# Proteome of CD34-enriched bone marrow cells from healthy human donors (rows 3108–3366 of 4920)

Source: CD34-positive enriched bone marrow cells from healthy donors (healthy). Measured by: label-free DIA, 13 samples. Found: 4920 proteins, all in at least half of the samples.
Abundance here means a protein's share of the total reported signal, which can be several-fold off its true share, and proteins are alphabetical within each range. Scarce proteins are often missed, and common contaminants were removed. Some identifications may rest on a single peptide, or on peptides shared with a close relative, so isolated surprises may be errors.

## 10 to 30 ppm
{"symbol": "AAAS", "name": "Aladin"}
{"symbol": "AARS2", "name": "Alanine--tRNA ligase, mitochondrial"}
{"symbol": "ABCB7", "name": "Iron-sulfur clusters transporter ABCB7, mitochondrial"}
{"symbol": "ABCF2", "name": "ATP-binding cassette sub-family F member 2"}
{"symbol": "ABRAXAS2", "name": "BRISC complex subunit Abraxas 2"}
{"symbol": "ACAA1", "name": "3-ketoacyl-CoA thiolase, peroxisomal"}
{"symbol": "ACOX1", "name": "Peroxisomal acyl-coenzyme A oxidase 1"}
{"symbol": "ACP2", "name": "Lysosomal acid phosphatase"}
{"symbol": "ACTR10", "name": "Actin-related protein 10"}
{"symbol": "AFG2A", "name": "ATPase family gene 2 protein homolog A"}
{"symbol": "AK4", "name": "Adenylate kinase 4, mitochondrial"}
{"symbol": "AK6", "name": "Adenylate kinase isoenzyme 6"}
{"symbol": "AKT1", "name": "RAC-alpha serine/threonine-protein kinase"}
{"symbol": "ALG5", "name": "Dolichyl-phosphate beta-glucosyltransferase"}
{"symbol": "AP2A2", "name": "AP-2 complex subunit alpha-2"}
{"symbol": "AQR", "name": "RNA helicase aquarius"}
{"symbol": "ARAP1", "name": "Arf-GAP with Rho-GAP domain, ANK repeat and PH domain-containing protein 1"}
{"symbol": "ARIH1", "name": "E3 ubiquitin-protein ligase ARIH1"}
{"symbol": "ARPC1A", "name": "Actin-related protein 2/3 complex subunit 1A"}
{"symbol": "ATP5MJ", "name": "ATP synthase F(0) complex subunit j, mitochondrial"}
{"symbol": "BAD", "name": "Bcl2-associated agonist of cell death"}
{"symbol": "BCL11A", "name": "BCL11 transcription factor A"}
{"symbol": "BCR", "name": "Breakpoint cluster region protein"}
{"symbol": "BLOC1S4", "name": "Biogenesis of lysosome-related organelles complex 1 subunit 4"}
{"symbol": "BOLA1", "name": "BolA-like protein 1"}
{"symbol": "BRD3", "name": "Bromodomain-containing protein 3"}
{"symbol": "BUD13", "name": "BUD13 homolog"}
{"symbol": "CAMKK2", "name": "Calcium/calmodulin-dependent protein kinase kinase 2"}
{"symbol": "CARD16", "name": "Caspase recruitment domain-containing protein 16"}
{"symbol": "CARS2", "name": "Probable cysteine--tRNA ligase, mitochondrial"}
{"symbol": "CASK", "name": "Peripheral plasma membrane protein CASK"}
{"symbol": "CBR4", "name": "3-oxoacyl-[acyl-carrier-protein] reductase"}
{"symbol": "CCDC43", "name": "Coiled-coil domain-containing protein 43"}
{"symbol": "CDK4", "name": "Cyclin-dependent kinase 4"}
{"symbol": "CDK9", "name": "Cyclin-dependent kinase 9"}
{"symbol": "CEBPB", "name": "CCAAT/enhancer-binding protein beta"}
{"symbol": "CEP43", "name": "Centrosomal protein 43"}
{"symbol": "CHD1L", "name": "Chromodomain-helicase-DNA-binding protein 1-like"}
{"symbol": "CHMP1A", "name": "Charged multivesicular body protein 1a"}
{"symbol": "CHTF18", "name": "Chromosome transmission fidelity protein 18 homolog"}
{"symbol": "CLPB", "name": "Mitochondrial disaggregase"}
{"symbol": "COMMD10", "name": "COMM domain-containing protein 10"}
{"symbol": "COMMD3-BMI1", "name": "Protein COMMD3-BMI1"}
{"symbol": "COMMD9", "name": "COMM domain-containing protein 9"}
{"symbol": "CPSF3", "name": "Cleavage and polyadenylation specificity factor subunit 3"}
{"symbol": "CRAT", "name": "Carnitine O-acetyltransferase"}
{"symbol": "CRNKL1", "name": "Crooked neck-like protein 1"}
{"symbol": "CRYZL1", "name": "Quinone oxidoreductase-like protein 1"}
{"symbol": "CSTF2T", "name": "Cleavage stimulation factor subunit 2 tau variant"}
{"symbol": "CUL2", "name": "Cullin-2"}
{"symbol": "CWC27", "name": "Spliceosome-associated protein CWC27 homolog"}
{"symbol": "DBR1", "name": "Lariat debranching enzyme"}
{"symbol": "DBT", "name": "Lipoamide acyltransferase component of branched-chain alpha-keto acid dehydrogenase complex, mitochondrial"}
{"symbol": "DCP1B", "name": "mRNA-decapping enzyme 1B"}
{"symbol": "DCUN1D5", "name": "DCN1-like protein 5"}
{"symbol": "DDB2", "name": "DNA damage-binding protein 2"}
{"symbol": "DDX20", "name": "Probable ATP-dependent RNA helicase DDX20"}
{"symbol": "DDX54", "name": "ATP-dependent RNA helicase DDX54"}
{"symbol": "DHTKD1", "name": "2-oxoadipate dehydrogenase complex component E1"}
{"symbol": "DMAP1", "name": "DNA methyltransferase 1-associated protein 1"}
{"symbol": "DMD", "name": "Dystrophin"}
{"symbol": "DNAJA3", "name": "DnaJ homolog subfamily A member 3, mitochondrial"}
{"symbol": "DNAJC3", "name": "DnaJ homolog subfamily C member 3"}
{"symbol": "DPP9", "name": "Dipeptidyl peptidase 9"}
{"symbol": "DYNC1LI2", "name": "Cytoplasmic dynein 1 light intermediate chain 2"}
{"symbol": "EED", "name": "Polycomb protein EED"}
{"symbol": "EFL1", "name": "Elongation factor-like GTPase 1"}
{"symbol": "EHBP1", "name": "EH domain-binding protein 1"}
{"symbol": "EHD4", "name": "EH domain-containing protein 4"}
{"symbol": "EHMT1", "name": "Histone-lysine N-methyltransferase EHMT1"}
{"symbol": "EIF1AD", "name": "Probable RNA-binding protein EIF1AD"}
{"symbol": "ELL", "name": "RNA polymerase II elongation factor ELL"}
{"symbol": "ELMOD2", "name": "ELMO domain-containing protein 2"}
{"symbol": "EMC7", "name": "Endoplasmic reticulum membrane protein complex subunit 7"}
{"symbol": "EMC8", "name": "ER membrane protein complex subunit 8"}
{"symbol": "FBXO22", "name": "F-box only protein 22"}
{"symbol": "FDX1", "name": "Adrenodoxin, mitochondrial"}
{"symbol": "FHL3", "name": "Four and a half LIM domains protein 3"}
{"symbol": "FIP1L1", "name": "Pre-mRNA 3'-end-processing factor FIP1"}
{"symbol": "FLI1", "name": "Friend leukemia integration 1 transcription factor"}
{"symbol": "FN3K", "name": "Fructosamine-3-kinase"}
{"symbol": "FTO", "name": "Alpha-ketoglutarate-dependent dioxygenase FTO"}
{"symbol": "GALE", "name": "UDP-glucose 4-epimerase"}
{"symbol": "GATA1", "name": "Erythroid transcription factor"}
{"symbol": "GEMIN4", "name": "Gem-associated protein 4"}
{"symbol": "GGA1", "name": "ADP-ribosylation factor-binding protein GGA1"}
{"symbol": "GGA2", "name": "ADP-ribosylation factor-binding protein GGA2"}
{"symbol": "GINS2", "name": "DNA replication complex GINS protein PSF2"}
{"symbol": "GLB1", "name": "Beta-galactosidase"}
{"symbol": "GNAS", "name": "Guanine nucleotide-binding protein G(s) subunit alpha isoforms XLas"}
{"symbol": "GNL2", "name": "Nucleolar GTP-binding protein 2"}
{"symbol": "GOLIM4", "name": "Golgi integral membrane protein 4"}
{"symbol": "GOLM2", "name": "Protein GOLM2"}
{"symbol": "GPKOW", "name": "G-patch domain and KOW motifs-containing protein"}
{"symbol": "GRIPAP1", "name": "GRIP1-associated protein 1"}
{"symbol": "GTF3C2", "name": "General transcription factor 3C polypeptide 2"}
{"symbol": "HDAC6", "name": "Protein deacetylase HDAC6"}
{"symbol": "HDLBP", "name": "Vigilin"}
{"symbol": "HEXIM1", "name": "Protein HEXIM1"}
{"symbol": "HGFAC", "name": "Hepatocyte growth factor activator serine protease"}
{"symbol": "HMG20A", "name": "High mobility group protein 20A"}
{"symbol": "HSPA13", "name": "Heat shock 70 kDa protein 13"}
{"symbol": "HTRA2", "name": "Serine protease HTRA2, mitochondrial"}
{"symbol": "HUWE1", "name": "E3 ubiquitin-protein ligase HUWE1"}
{"symbol": "IGF2BP1", "name": "Insulin-like growth factor 2 mRNA-binding protein 1"}
{"symbol": "IMP4", "name": "U3 small nucleolar ribonucleoprotein protein IMP4"}
{"symbol": "IMPACT", "name": "Protein IMPACT"}
{"symbol": "IPO11", "name": "Importin-11"}
{"symbol": "IRF2", "name": "Interferon regulatory factor 2"}
{"symbol": "KIAA1143", "name": "Uncharacterized protein KIAA1143"}
{"symbol": "KIF4A", "name": "Chromosome-associated kinesin KIF4A"}
{"symbol": "KPNA1", "name": "Importin subunit alpha-5"}
{"symbol": "KPNA6", "name": "Importin subunit alpha-7"}
{"symbol": "LACTB2", "name": "Endoribonuclease LACTB2"}
{"symbol": "LBH", "name": "Protein LBH"}
{"symbol": "LDB1", "name": "LIM domain-binding protein 1"}
{"symbol": "LEMD2", "name": "LEM domain-containing protein 2"}
{"symbol": "LGALS8", "name": "Galectin-8"}
{"symbol": "LIG1", "name": "DNA ligase 1"}
{"symbol": "LIPA", "name": "Lysosomal acid lipase/cholesteryl ester hydrolase"}
{"symbol": "LRMDA", "name": "Leucine-rich melanocyte differentiation-associated protein"}
{"symbol": "LUZP2", "name": "Leucine zipper protein 2"}
{"symbol": "MAD1L1", "name": "Mitotic spindle assembly checkpoint protein MAD1"}
{"symbol": "MAFG", "name": "Transcription factor MafG"}
{"symbol": "MAP4K4", "name": "Mitogen-activated protein kinase kinase kinase kinase 4"}
{"symbol": "MAP7", "name": "Ensconsin"}
{"symbol": "MCU", "name": "Calcium uniporter protein, mitochondrial"}
{"symbol": "MED15", "name": "Mediator of RNA polymerase II transcription subunit 15"}
{"symbol": "MEF2D", "name": "Myocyte-specific enhancer factor 2D"}
{"symbol": "METTL16", "name": "RNA N(6)-adenosine-methyltransferase METTL16"}
{"symbol": "MICAL1", "name": "[F-actin]-monooxygenase MICAL1"}
{"symbol": "MIER1", "name": "Mesoderm induction early response protein 1"}
{"symbol": "MIS12", "name": "Protein MIS12 homolog"}
{"symbol": "MLLT1", "name": "Protein ENL"}
{"symbol": "MMAB", "name": "Corrinoid adenosyltransferase MMAB"}
{"symbol": "MORF4L1", "name": "Mortality factor 4-like protein 1"}
{"symbol": "MPHOSPH10", "name": "U3 small nucleolar ribonucleoprotein protein MPP10"}
{"symbol": "MRPL22", "name": "Large ribosomal subunit protein uL22m"}
{"symbol": "MRPL57", "name": "Large ribosomal subunit protein mL63"}
{"symbol": "MRPS10", "name": "Small ribosomal subunit protein uS10m"}
{"symbol": "MRPS24", "name": "Small ribosomal subunit protein uS3m"}
{"symbol": "MRPS25", "name": "Small ribosomal subunit protein mS25"}
{"symbol": "MRPS7", "name": "Small ribosomal subunit protein uS7m"}
{"symbol": "MT-ND2", "name": "NADH-ubiquinone oxidoreductase chain 2"}
{"symbol": "NADSYN1", "name": "Glutamine-dependent NAD(+) synthetase"}
{"symbol": "NBAS", "name": "NBAS subunit of NRZ tethering complex"}
{"symbol": "NCAPH2", "name": "Condensin-2 complex subunit H2"}
{"symbol": "NCBP3", "name": "Nuclear cap-binding protein subunit 3"}
{"symbol": "NECTIN1", "name": "Nectin-1"}
{"symbol": "NELFB", "name": "Negative elongation factor B"}
{"symbol": "NFS1", "name": "Cysteine desulfurase"}
{"symbol": "NKRF", "name": "NF-kappa-B-repressing factor"}
{"symbol": "NOB1", "name": "RNA-binding protein NOB1"}
{"symbol": "NOC2L", "name": "Nucleolar complex protein 2 homolog"}
{"symbol": "NOP53", "name": "Ribosome biogenesis protein NOP53"}
{"symbol": "ORC2", "name": "Origin recognition complex subunit 2"}
{"symbol": "ORM1", "name": "Alpha-1-acid glycoprotein 1"}
{"symbol": "PARP9", "name": "Protein mono-ADP-ribosyltransferase PARP9"}
{"symbol": "PCLAF", "name": "PCNA-associated factor"}
{"symbol": "PDK3", "name": "[Pyruvate dehydrogenase (acetyl-transferring)] kinase isozyme 3, mitochondrial"}
{"symbol": "PDRG1", "name": "p53 and DNA damage-regulated protein 1"}
{"symbol": "PHAX", "name": "Phosphorylated adapter RNA export protein"}
{"symbol": "PIGS", "name": "GPI-anchor transamidase component PIGS"}
{"symbol": "PKN1", "name": "Serine/threonine-protein kinase N1"}
{"symbol": "PLRG1", "name": "Pleiotropic regulator 1"}
{"symbol": "PNKD", "name": "Probable thioesterase PNKD"}
{"symbol": "POLD3", "name": "DNA polymerase delta subunit 3"}
{"symbol": "POLR2A", "name": "DNA-directed RNA polymerase II subunit RPB1"}
{"symbol": "POLR2J", "name": "DNA-directed RNA polymerase II subunit RPB11-a"}
{"symbol": "POSTN", "name": "Periostin"}
{"symbol": "POU2F2", "name": "POU domain, class 2, transcription factor 2"}
{"symbol": "PRKAB1", "name": "5'-AMP-activated protein kinase subunit beta-1"}
{"symbol": "PRKAR2A", "name": "cAMP-dependent protein kinase type II-alpha regulatory subunit"}
{"symbol": "PRPF39", "name": "Pre-mRNA-processing factor 39"}
{"symbol": "PTGS1", "name": "Prostaglandin G/H synthase 1"}
{"symbol": "PURB", "name": "Transcriptional regulator protein Pur-beta"}
{"symbol": "PUS7", "name": "Pseudouridylate synthase 7 homolog"}
{"symbol": "RAB11FIP1", "name": "Rab11 family-interacting protein 1"}
{"symbol": "RABGEF1", "name": "Rab5 GDP/GTP exchange factor"}
{"symbol": "RAD18", "name": "E3 ubiquitin-protein ligase RAD18"}
{"symbol": "RAP1GAP2", "name": "Rap1 GTPase-activating protein 2"}
{"symbol": "RASSF4", "name": "Ras association domain-containing protein 4"}
{"symbol": "RBM12B", "name": "RNA-binding protein 12B"}
{"symbol": "RBM7", "name": "RNA-binding protein 7"}
{"symbol": "RDH11", "name": "Retinol dehydrogenase 11"}
{"symbol": "RDH14", "name": "Retinol dehydrogenase 14"}
{"symbol": "RFT1", "name": "Man(5)GlcNAc(2)-PP-dolichol translocation protein RFT1"}
{"symbol": "RIPK1", "name": "Receptor-interacting serine/threonine-protein kinase 1"}
{"symbol": "RNF40", "name": "E3 ubiquitin-protein ligase BRE1B"}
{"symbol": "RNGTT", "name": "mRNA-capping enzyme"}
{"symbol": "RPF2", "name": "Ribosome production factor 2 homolog"}
{"symbol": "RPL7L1", "name": "Ribosomal protein uL30-like"}
{"symbol": "RPRD2", "name": "Regulation of nuclear pre-mRNA domain-containing protein 2"}
{"symbol": "RPTOR", "name": "Regulatory-associated protein of mTOR"}
{"symbol": "RTF2", "name": "Replication termination factor 2"}
{"symbol": "SCAMP1", "name": "Secretory carrier-associated membrane protein 1"}
{"symbol": "SEC62", "name": "Translocation protein SEC62"}
{"symbol": "SEL1L", "name": "Protein sel-1 homolog 1"}
{"symbol": "SHOC2", "name": "Leucine-rich repeat protein SHOC-2"}
{"symbol": "SHPK", "name": "Sedoheptulokinase"}
{"symbol": "SLC25A4", "name": "ADP/ATP translocase 1"}
{"symbol": "SLC3A2", "name": "Amino acid transporter heavy chain SLC3A2"}
{"symbol": "SLC4A1AP", "name": "Kanadaptin"}
{"symbol": "SLK", "name": "STE20-like serine/threonine-protein kinase"}
{"symbol": "SMAD4", "name": "Mothers against decapentaplegic homolog 4"}
{"symbol": "SNX18", "name": "Sorting nexin-18"}
{"symbol": "SORT1", "name": "Sortilin"}
{"symbol": "SPC24", "name": "Kinetochore protein Spc24"}
{"symbol": "STAT2", "name": "Signal transducer and activator of transcription 2"}
{"symbol": "STAU2", "name": "Double-stranded RNA-binding protein Staufen homolog 2"}
{"symbol": "STIM1", "name": "Stromal interaction molecule 1"}
{"symbol": "STX4", "name": "Syntaxin-4"}
{"symbol": "STXBP3", "name": "Syntaxin-binding protein 3"}
{"symbol": "SUZ12", "name": "Polycomb protein SUZ12"}
{"symbol": "SZRD1", "name": "SUZ RNA-binding domain-containing"}
{"symbol": "TACC3", "name": "Transforming acidic coiled-coil-containing protein 3"}
{"symbol": "TAOK1", "name": "Serine/threonine-protein kinase TAO1"}
{"symbol": "TBC1D15", "name": "TBC1 domain family member 15"}
{"symbol": "TBL3", "name": "Transducin beta-like protein 3"}
{"symbol": "TCIRG1", "name": "V-type proton ATPase 116 kDa subunit a 3"}
{"symbol": "TERF2", "name": "Telomeric repeat-binding factor 2"}
{"symbol": "TEX264", "name": "Testis-expressed protein 264"}
{"symbol": "TFIP11", "name": "Tuftelin-interacting protein 11"}
{"symbol": "TGOLN2", "name": "Trans-Golgi network integral membrane protein 2"}
{"symbol": "TIMM21", "name": "Mitochondrial import inner membrane translocase subunit Tim21"}
{"symbol": "TLE3", "name": "Transducin-like enhancer protein 3"}
{"symbol": "TMX2", "name": "Thioredoxin-related transmembrane protein 2"}
{"symbol": "TOE1", "name": "Target of EGR1 protein 1"}
{"symbol": "TOM1", "name": "Target of Myb1 membrane trafficking protein"}
{"symbol": "TRAPPC10", "name": "Trafficking protein particle complex subunit 10"}
{"symbol": "TRMT1", "name": "tRNA (guanine(26)-N(2))-dimethyltransferase"}
{"symbol": "TRNT1", "name": "CCA tRNA nucleotidyltransferase 1, mitochondrial"}
{"symbol": "TUBA3C", "name": "Tubulin alpha-3C/D chain"}
{"symbol": "TXNDC9", "name": "Thioredoxin domain-containing protein 9"}
{"symbol": "UBASH3B", "name": "Ubiquitin-associated and SH3 domain-containing protein B"}
{"symbol": "UBE2G2", "name": "Ubiquitin-conjugating enzyme E2 G2"}
{"symbol": "UBE2R2", "name": "Ubiquitin-conjugating enzyme E2 R2"}
{"symbol": "UBE2T", "name": "Ubiquitin-conjugating enzyme E2 T"}
{"symbol": "UBE3A", "name": "Ubiquitin-protein ligase E3A"}
{"symbol": "UBQLN2", "name": "Ubiquilin-2"}
{"symbol": "UCHL1", "name": "Ubiquitin carboxyl-terminal hydrolase isozyme L1"}
{"symbol": "USP8", "name": "Ubiquitin carboxyl-terminal hydrolase 8"}
{"symbol": "USP9X", "name": "Ubiquitin carboxyl-terminal hydrolase 9X"}
{"symbol": "UTP4", "name": "U3 small nucleolar RNA-associated protein 4 homolog"}
{"symbol": "VAMP3", "name": "Vesicle-associated membrane protein 3"}
{"symbol": "VPS13C", "name": "Intermembrane lipid transfer protein VPS13C"}
{"symbol": "VRK3", "name": "Serine/threonine-protein kinase VRK3"}
{"symbol": "WASHC5", "name": "WASH complex subunit 5"}
{"symbol": "WDR37", "name": "WD repeat-containing protein 37"}
{"symbol": "WDR46", "name": "WD repeat-containing protein 46"}
{"symbol": "WDR74", "name": "WD repeat-containing protein 74"}
{"symbol": "WDR91", "name": "WD repeat-containing protein 91"}
{"symbol": "WIZ", "name": "Protein Wiz"}
{"symbol": "YIPF4", "name": "Protein YIPF4"}
{"symbol": "YTHDC1", "name": "YTH domain-containing protein 1"}
{"symbol": "YTHDF2", "name": "YTH domain-containing family protein 2"}
{"symbol": "YTHDF3", "name": "YTH domain-containing family protein 3"}
{"symbol": "ZBTB25", "name": "Zinc finger and BTB domain-containing protein 25"}
{"symbol": "ZMPSTE24", "name": "CAAX prenyl protease 1 homolog"}